Title: Caenorhabditis elegans E02H1.6 (Adenylate kinase isoenzyme 6 homolog) [Q09527]

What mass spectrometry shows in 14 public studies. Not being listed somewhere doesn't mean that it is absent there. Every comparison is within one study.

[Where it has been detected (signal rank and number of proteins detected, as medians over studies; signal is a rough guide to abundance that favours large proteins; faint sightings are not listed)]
- L4 larva: rank 1500 of 6000 (1 study)
- whole body: rank 2200 of 5200 (5 studies, 1700 to 2500)
- whole organism: rank 2000 of 4100 (4 studies, 1400 to 2400)
- young adult: rank 2800 of 5400 (1 study)
- whole animal: rank 2900 of 5500 (2 studies, 2600 to 3200)
- larva: rank 2300 of 3300 (1 study)

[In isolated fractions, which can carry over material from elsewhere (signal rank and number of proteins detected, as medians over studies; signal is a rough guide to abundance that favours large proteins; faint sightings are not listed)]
- L4 larva, mitochondria: rank 1400 of 5900 (1 study)

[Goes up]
- single whole adult Caenorhabditis elegans worms | adult day 5 vs adult day 1 | 1.5× (n=11)